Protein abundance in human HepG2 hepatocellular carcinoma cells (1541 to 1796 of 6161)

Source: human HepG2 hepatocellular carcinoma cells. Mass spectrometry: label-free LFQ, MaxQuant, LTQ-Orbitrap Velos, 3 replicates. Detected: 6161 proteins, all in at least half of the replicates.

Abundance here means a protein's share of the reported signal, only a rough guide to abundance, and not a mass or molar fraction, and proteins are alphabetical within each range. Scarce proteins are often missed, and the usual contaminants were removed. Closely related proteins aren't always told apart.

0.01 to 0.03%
AASDHPPT (L-aminoadipate-semialdehyde dehydrogenase-phosphopantetheinyl transferase) [Q9NRN7]; ABCD1 (ATP-binding cassette sub-family D member 1) [P33897]; ABCF2 (ATP-binding cassette sub-family F member 2) [Q9UG63]; ACOT7 (Cytosolic acyl coenzyme A thioester hydrolase) [O00154]; AGFG1 (Arf-GAP domain and FG repeat-containing protein 1) [P52594]; AGK (Acylglycerol kinase, mitochondrial) [Q53H12]; AGPS (Alkyldihydroxyacetonephosphate synthase, peroxisomal) [O00116]; AIMP2 (Aminoacyl tRNA synthase complex-interacting multifunctional protein 2) [Q13155]; AIP (AH receptor-interacting protein) [O00170]; AKTIP (AKT-interacting protein) [Q9H8T0]; AP2A1 (AP-2 complex subunit alpha-1) [O95782]; AP2A2 (AP-2 complex subunit alpha-2) [O94973]; ARG2 (Arginase-2, mitochondrial) [P78540]; ARHGAP17 (Rho GTPase-activating protein 17) [Q68EM7]; ARHGEF10L (Rho guanine nucleotide exchange factor 10-like protein) [Q9HCE6]; ARSA (Arylsulfatase A) [P15289]; ASPH (Aspartyl/asparaginyl beta-hydroxylase) [Q12797]; ASRGL1 (Isoaspartyl peptidase/L-asparaginase) [Q7L266]; ATG16L1 (Autophagy-related protein 16-1) [Q676U5]; ATP5MK (ATP synthase F(0) complex subunit k, mitochondrial) [Q96IX5].
BCL2L1 (Bcl-2-like protein 1) [Q07817]; BZW2 (eIF5-mimic protein 1) [Q9Y6E2]; CAB39 (Calcium-binding protein 39) [Q9Y376]; CAPN2 (Calpain-2 catalytic subunit) [P17655]; CAPN7 (Calpain-7) [Q9Y6W3]; CCDC6 (Coiled-coil domain-containing protein 6) [Q16204]; CD2AP (CD2-associated protein) [Q9Y5K6]; CDC42BPA (Serine/threonine-protein kinase MRCK alpha) [Q5VT25]; CEACAM1 (Cell adhesion molecule CEACAM1) [P13688]; CHCHD3 (MICOS complex subunit MIC19) [Q9NX63]; CHMP4B (Charged multivesicular body protein 4b) [Q9H444]; CLGN (Calmegin) [O14967]; CMAS (N-acylneuraminate cytidylyltransferase) [Q8NFW8]; COA7 (Cytochrome c oxidase assembly factor 7) [Q96BR5]; COG3 (Conserved oligomeric Golgi complex subunit 3) [Q96JB2]; COG6 (Conserved oligomeric Golgi complex subunit 6) [Q9Y2V7]; COPS6 (COP9 signalosome complex subunit 6) [Q7L5N1]; CORO1B (Coronin-1B) [Q9BR76]; CPD (Carboxypeptidase D) [O75976]; CPSF6 (Cleavage and polyadenylation specificity factor subunit 6) [Q16630].
CRAT (Carnitine O-acetyltransferase) [P43155]; CRTAP (Cartilage-associated protein) [O75718]; CSTF2 (Cleavage stimulation factor subunit 2) [P33240]; CTBP1 (C-terminal-binding protein 1) [Q13363]; CUL1 (Cullin-1) [Q13616]; CUL5 (Cullin-5) [Q93034]; CYP20A1 (Cytochrome P450 20A1) [Q6UW02]; DARS2 (Aspartate--tRNA ligase, mitochondrial) [Q6PI48]; DCUN1D1 (DCN1-like protein 1) [Q96GG9]; DDX10 (Probable ATP-dependent RNA helicase DDX10) [Q13206]; DDX27 (Probable ATP-dependent RNA helicase DDX27) [Q96GQ7]; DGAT1 (Diacylglycerol O-acyltransferase 1) [O75907]; DHCR7 (7-dehydrocholesterol reductase) [Q9UBM7]; DHX37 (Probable ATP-dependent RNA helicase DHX37) [Q8IY37]; DHX38 (Pre-mRNA-splicing factor ATP-dependent RNA helicase PRP16) [Q92620]; DIMT1 (Dimethyladenosine transferase) [Q9UNQ2]; DLG1 (Disks large homolog 1) [Q12959]; DLST (Dihydrolipoyllysine-residue succinyltransferase component of 2-oxoglutarate dehydrogenase complex, mitochondrial) [P36957]; DNAJC11 (DnaJ homolog subfamily C member 11) [Q9NVH1]; DOCK7 (Dedicator of cytokinesis protein 7) [Q96N67].
DPYSL3 (Dihydropyrimidinase-related protein 3) [Q14195]; DTYMK (Thymidylate kinase) [P23919]; DYNC1I2 (Cytoplasmic dynein 1 intermediate chain 2) [Q13409]; EIF2B1 (Translation initiation factor eIF2B subunit alpha) [Q14232]; EIF4G2 (Eukaryotic translation initiation factor 4 gamma 2) [P78344]; ELP2 (Elongator complex protein 2) [Q6IA86]; ENOPH1 (Enolase-phosphatase E1) [Q9UHY7]; ERG28 (Ergosterol biosynthetic protein 28 homolog) [Q9UKR5]; ERLEC1 (Endoplasmic reticulum lectin 1) [Q96DZ1]; ESYT2 (Extended synaptotagmin-2) [A0FGR8]; ETFDH (Electron transfer flavoprotein-ubiquinone oxidoreductase, mitochondrial) [Q16134]; FAM169A (Soluble lamin-associated protein of 75 kDa) [Q9Y6X4]; FAM50A (Protein FAM50A) [Q14320]; FAU (Ubiquitin-like FUBI-ribosomal protein eS30 fusion protein) [P62861]; FBXO22 (F-box only protein 22) [Q8NEZ5]; FN3K (Fructosamine-3-kinase) [Q9H479]; FNTA (Protein farnesyltransferase/geranylgeranyltransferase type-1 subunit alpha) [P49354]; FTO (Alpha-ketoglutarate-dependent dioxygenase FTO) [Q9C0B1]; FUBP3 (Far upstream element-binding protein 3) [Q96I24]; FXR1 (RNA-binding protein FXR1) [P51114].
GAS2 (Growth arrest-specific protein 2) [O43903]; GBF1 (Golgi-specific brefeldin A-resistance guanine nucleotide exchange factor 1) [Q92538]; GCC2 (GRIP and coiled-coil domain-containing protein 2) [Q8IWJ2]; GLRX (Glutaredoxin-1) [P35754]; GNA11 (Guanine nucleotide-binding protein subunit alpha-11) [P29992]; GNA13 (Guanine nucleotide-binding protein subunit alpha-13) [Q14344]; GOLGA4 (Golgin subfamily A member 4) [Q13439]; HAT1 (Histone acetyltransferase type B catalytic subunit) [O14929]; HEBP1 (Heme-binding protein 1) [Q9NRV9]; HGS (Hepatocyte growth factor-regulated tyrosine kinase substrate) [O14964]; HK1 (Hexokinase-1) [P19367]; HNRNPH2 (Heterogeneous nuclear ribonucleoprotein H2) [P55795]; HP1BP3 (Heterochromatin protein 1-binding protein 3) [Q5SSJ5]; HPCAL1/HPCA (Hippocalcin-like protein 1) [P37235]; HSD17B7 (3-keto-steroid reductase/17-beta-hydroxysteroid dehydrogenase 7) [P56937]; IST1 (IST1 homolog) [P53990]; ITGAV (Integrin alpha-V) [P06756]; KHDRBS1 (KH domain-containing, RNA-binding, signal transduction-associated protein 1) [Q07666]; LARS2 (Leucine--tRNA ligase, mitochondrial) [Q15031]; LCP1 (Plastin-2) [P13796].
LONP1 (Lon protease homolog, mitochondrial) [P36776]; LPCAT3 (Lysophospholipid acyltransferase 5) [Q6P1A2]; LRRFIP1 (Leucine-rich repeat flightless-interacting protein 1) [Q32MZ4]; LTN1 (E3 ubiquitin-protein ligase listerin) [O94822]; LTV1 (Protein LTV1 homolog) [Q96GA3]; MAN1A1 (Mannosyl-oligosaccharide 1,2-alpha-mannosidase IA) [P33908]; MCM2 (DNA replication licensing factor MCM2) [P49736]; MGST3 (Glutathione S-transferase 3, mitochondrial) [O14880]; MINPP1 (Multiple inositol polyphosphate phosphatase 1) [Q9UNW1]; MRE11 (Double-strand break repair protein MRE11) [P49959]; MRPL13 (Large ribosomal subunit protein uL13m) [Q9BYD1]; MRPL19 (Large ribosomal subunit protein bL19m) [P49406]; MRPL49 (Large ribosomal subunit protein mL49) [Q13405]; MRPS27 (Small ribosomal subunit protein mS27) [Q92552]; MRPS34 (Small ribosomal subunit protein mS34) [P82930]; MT-ND1 (NADH-ubiquinone oxidoreductase chain 1) [P03886]; MTA2 (Metastasis-associated protein MTA2) [O94776]; MYH14 (Myosin-14) [Q7Z406]; NAA25 (N-alpha-acetyltransferase 25, NatB auxiliary subunit) [Q14CX7]; NARS2 (Asparaginyl-tRNA synthetase) [Q96I59].
NCEH1 (Neutral cholesterol ester hydrolase 1) [Q6PIU2]; NDUFB10 (NADH dehydrogenase [ubiquinone] 1 beta subcomplex subunit 10) [O96000]; NEDD8 (Ubiquitin-like protein NEDD8) [Q15843]; NELFB (Negative elongation factor B) [Q8WX92]; NLE1 (Notchless protein homolog 1) [Q9NVX2]; NLN (Neurolysin, mitochondrial) [Q9BYT8]; NOC2L (Nucleolar complex protein 2 homolog) [Q9Y3T9]; NOMO2 (BOS complex subunit NOMO2) [Q5JPE7]; NOP14 (Nucleolar protein 14) [P78316]; NPTN (Neuroplastin) [Q9Y639]; NUP54 (Nucleoporin p54) [Q7Z3B4]; NXF1 (Nuclear RNA export factor 1) [Q9UBU9]; OGT (UDP-N-acetylglucosamine--peptide N-acetylglucosaminyltransferase 110 kDa subunit) [O15294]; PAK1IP1 (p21-activated protein kinase-interacting protein 1) [Q9NWT1]; PCCA (Propionyl-CoA carboxylase alpha chain, mitochondrial) [P05165]; PDPR (Pyruvate dehydrogenase phosphatase regulatory subunit, mitochondrial) [Q8NCN5]; PFDN6 (Prefoldin subunit 6) [O15212]; PGAM5 (Serine/threonine-protein phosphatase PGAM5, mitochondrial) [Q96HS1]; PIP4K2C (Phosphatidylinositol 5-phosphate 4-kinase type-2 gamma) [Q8TBX8]; PITRM1 (Presequence protease, mitochondrial) [Q5JRX3].
PLCG1 (1-phosphatidylinositol 4,5-bisphosphate phosphodiesterase gamma-1) [P19174]; PLS1 (Plastin-1) [Q14651]; PLXNB2 (Plexin-B2) [O15031]; POLR1C (DNA-directed RNA polymerases I and III subunit RPAC1) [O15160]; POLR2B (DNA-directed RNA polymerase II subunit RPB2) [P30876]; PPCS (Phosphopantothenate--cysteine ligase) [Q9HAB8]; PPIE (Peptidyl-prolyl cis-trans isomerase E) [Q9UNP9]; PPIL1 (Peptidyl-prolyl cis-trans isomerase-like 1) [Q9Y3C6]; PPM1F (Protein phosphatase 1F) [P49593]; PPP1R12A (Protein phosphatase 1 regulatory subunit 12A) [O14974]; PPP2R5D (Serine/threonine-protein phosphatase 2A 56 kDa regulatory subunit delta isoform) [Q14738]; PRPF31 (U4/U6 small nuclear ribonucleoprotein Prp31) [Q8WWY3]; PRPF38A (Pre-mRNA-splicing factor 38A) [Q8NAV1]; PRPF4 (U4/U6 small nuclear ribonucleoprotein Prp4) [O43172]; PSMA3 (Proteasome subunit alpha type-3) [P25788]; PUM3 (Pumilio homolog 3) [Q15397]; PURA (Transcriptional activator protein Pur-alpha) [Q00577]; PUS1 (Pseudouridylate synthase 1 homolog) [Q9Y606]; RAB2A (Ras-related protein Rab-2A) [P61019]; RAC1 (Ras-related C3 botulinum toxin substrate 1) [P63000].
RALB (Ras-related protein Ral-B) [P11234]; RCL1 (RNA 3'-terminal phosphate cyclase-like protein) [Q9Y2P8]; RDX (Radixin) [P35241]; REXO2 (Oligoribonuclease, mitochondrial) [Q9Y3B8]; RMND1 (Required for meiotic nuclear division protein 1 homolog) [Q9NWS8]; RNASET2 (Ribonuclease T2) [O00584]; RP11-422P24.3-002 (Putative uncharacterized protein RPS27) [Q5T4L4]; RPL34 (Large ribosomal subunit protein eL34) [P49207]; RPRD1A (Regulation of nuclear pre-mRNA domain-containing protein 1A) [Q96P16]; RPS4Y1 (Small ribosomal subunit protein eS4, Y isoform 1) [P22090]; RWDD1 (RWD domain-containing protein 1) [Q9H446]; SCRN1 (Secernin-1) [Q12765]; SEPHS1 (Selenide, water dikinase 1) [P49903]; SERPINF1 (Pigment epithelium-derived factor) [P36955]; SF3B4 (Splicing factor 3B subunit 4) [Q15427]; SGTA (Small glutamine-rich tetratricopeptide repeat-containing protein alpha) [O43765]; SIN3A (Paired amphipathic helix protein Sin3a) [Q96ST3]; SLC25A24 (Mitochondrial adenyl nucleotide antiporter SLC25A24) [Q6NUK1]; SLC27A2 (Long-chain fatty acid transport protein 2) [O14975]; SLC30A1 (Proton-coupled zinc antiporter SLC30A1) [Q9Y6M5].
SLC39A14 (Metal cation symporter ZIP14) [Q15043]; SLC6A14 (Sodium- and chloride-dependent neutral and basic amino acid transporter B(0+)) [Q9UN76]; SMARCA4 (SWI/SNF-related matrix-associated actin-dependent regulator of chromatin subfamily A member 4) [P51532]; SMARCE1 (SWI/SNF-related matrix-associated actin-dependent regulator of chromatin subfamily E member 1) [Q969G3]; SNX1 (Sorting nexin-1) [Q13596]; SNX5 (Sorting nexin-5) [Q9Y5X3]; SRPK1 (SRSF protein kinase 1) [Q96SB4]; SRPRA (Signal recognition particle receptor subunit alpha) [P08240]; SRSF10 (Serine/arginine-rich splicing factor 10) [O75494]; SRSF5 (Serine/arginine-rich splicing factor 5) [Q13243]; SRSF7 (Serine/arginine-rich splicing factor 7) [Q16629]; ST6GAL1 (Beta-galactoside alpha-2,6-sialyltransferase 1) [P15907]; STAG2 (Cohesin subunit SA-2) [Q8N3U4]; SUN2 (SUN domain-containing protein 2) [Q9UH99]; TAGLN (Transgelin) [Q01995]; TBCB (Tubulin-folding cofactor B) [Q99426]; TBCE (Tubulin-specific chaperone E) [Q15813]; TBL2 (Transducin beta-like protein 2) [Q9Y4P3]; TES (Testin) [Q9UGI8]; TFG (Protein TFG) [Q92734].
THOC1 (THO complex subunit 1) [Q96FV9]; THYN1 (Thymocyte nuclear protein 1) [Q9P016]; TIMM13 (Mitochondrial import inner membrane translocase subunit Tim13) [Q9Y5L4]; TJP1 (Tight junction protein 1) [Q07157]; TOMM22 (Mitochondrial import receptor subunit TOM22 homolog) [Q9NS69]; TPD52 (Tumor protein D52) [P55327]; TRRAP (Transformation/transcription domain-associated protein) [Q9Y4A5]; TTC27 (Tetratricopeptide repeat protein 27) [Q6P3X3]; TUBG1 (Tubulin gamma-1 chain) [P23258]; U2AF1 (Splicing factor U2AF 35 kDa subunit) [Q01081]; U2SURP (U2 snRNP-associated SURP motif-containing protein) [O15042]; UAP1 (UDP-N-acetylhexosamine pyrophosphorylase) [Q16222]; UAP1L1 (UDP-N-acetylhexosamine pyrophosphorylase-like protein 1) [Q3KQV9]; UBE2M (NEDD8-conjugating enzyme Ubc12) [P61081]; UBE2O ((E3-independent) E2 ubiquitin-conjugating enzyme) [Q9C0C9]; UBE3C (Ubiquitin-protein ligase E3C) [Q15386]; UCHL3 (Ubiquitin carboxyl-terminal hydrolase isozyme L3) [P15374]; UFM1 (Ubiquitin-fold modifier 1) [P61960]; UFSP2 (Ufm1-specific protease 2) [Q9NUQ7]; UGT2A3 (UDP-glucuronosyltransferase 2A3) [Q6UWM9].
UPF2 (Regulator of nonsense transcripts 2) [Q9HAU5]; UROD (Uroporphyrinogen decarboxylase) [P06132]; USP24 (Ubiquitin carboxyl-terminal hydrolase 24) [Q9UPU5]; UTP11 (Probable U3 small nucleolar RNA-associated protein 11) [Q9Y3A2]; UTP14A (U3 small nucleolar RNA-associated protein 14 homolog A) [Q9BVJ6]; VAMP8 (Vesicle-associated membrane protein 8) [Q9BV40]; VWA8 (von Willebrand factor A domain-containing protein 8) [A3KMH1]; WARS2 (Tryptophan--tRNA ligase, mitochondrial) [Q9UGM6]; WASHC4 (WASH complex subunit 4) [Q2M389]; WDFY1 (WD repeat and FYVE domain-containing protein 1) [Q8IWB7]; WDR11 (WD repeat-containing protein 11) [Q9BZH6]; WDR5 (WD repeat-containing protein 5) [P61964]; WDR59 (GATOR2 complex protein WDR59) [Q6PJI9]; WFS1 (Wolframin) [O76024]; XPNPEP1 (Xaa-Pro aminopeptidase 1) [Q9NQW7]; XPO7 (Exportin-7) [Q9UIA9]; ZC3H18 (Zinc finger CCCH domain-containing protein 18) [Q86VM9]; ZNF207 (BUB3-interacting and GLEBS motif-containing protein ZNF207) [O43670]; ZNF622 (Cytoplasmic 60S subunit biogenesis factor ZNF622) [Q969S3].

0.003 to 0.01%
BARGIN (Bargin) [Q6ZT62]; CBFB (Core-binding factor subunit beta) [Q13951]; COX5A (Cytochrome c oxidase subunit 5A, mitochondrial) [P20674]; CYB5R1 (NADH-cytochrome b5 reductase 1) [Q9UHQ9]; FAM98A (Protein FAM98A) [Q8NCA5]; GPC3 (Glypican-3) [P51654]; MGST2 (Microsomal glutathione S-transferase 2) [Q99735]; MIX23 (Protein MIX23) [Q4VC31]; MRPL3 (Large ribosomal subunit protein uL3m) [P09001]; MTCH1 (Mitochondrial carrier homolog 1) [Q9NZJ7]; PPA2 (Inorganic pyrophosphatase 2, mitochondrial) [Q9H2U2]; PRPF3 (U4/U6 small nuclear ribonucleoprotein Prp3) [O43395]; SLC33A1 (Acetyl-coenzyme A transporter 1) [O00400]; TFIP11 (Tuftelin-interacting protein 11) [Q9UBB9]; TMEM87A (Transmembrane protein 87A) [Q8NBN3]; TUBA1C (Tubulin alpha-1C chain) [Q9BQE3]; UQCRB (Cytochrome b-c1 complex subunit 7) [P14927].